Title: rab – Rab protein in Triticum aestivum

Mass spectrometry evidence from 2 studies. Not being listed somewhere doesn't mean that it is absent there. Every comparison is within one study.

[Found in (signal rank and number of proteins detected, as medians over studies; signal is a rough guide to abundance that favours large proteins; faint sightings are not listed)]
- wheat flour: rank 300 of 1900 (1 study)
- sourdough (microbial community with Triticum aestivum): rank 360 of 2500 (1 study)
- sourdough bread (microbial community with Triticum aestivum): rank 400 of 1800 (1 study)
- yeast bread (Triticum aestivum with Saccharomyces cerevisiae): rank 480 of 1400 (1 study)
- leaf: rank 2600 of 4100 (1 study)

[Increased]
- drought (20% PEG-6000, 8 days) vs control [leaves of hydroponically grown wheat seedlings (cultivar Leningradskaya 6)]: 5.3× (n=3)